LOC107926417, Pectinesterase, Gossypium hirsutum

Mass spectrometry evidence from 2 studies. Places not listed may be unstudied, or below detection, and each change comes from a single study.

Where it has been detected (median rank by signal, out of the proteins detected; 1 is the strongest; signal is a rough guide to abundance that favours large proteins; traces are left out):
- pollen, binucleate microspore stage  no. 140 of 4500 (1 study)
- leaf  no. 640 of 3000 (1 study)
- pollen  no. 400 of 810 (1 study)
- anther  no. 2000 of 3100 (1 study)